== USP10 – Ubiquitin carboxyl-terminal hydrolase, Chlorocebus sabaeus ==

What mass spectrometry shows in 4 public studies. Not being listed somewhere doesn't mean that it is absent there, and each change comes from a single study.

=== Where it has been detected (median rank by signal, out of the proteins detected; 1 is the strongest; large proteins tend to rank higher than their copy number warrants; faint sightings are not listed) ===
COS-7 cells [#1000 of 7900 (1 study)]
Vero E6 cells [#2200 of 5100 (2 studies, 1300 to 3100)]
Vero E6 cells (Chlorocebus sabaeus with Severe acute respiratory syndrome coronavirus 2) [#2400 of 4400 (3 studies, 1900 to 3100)]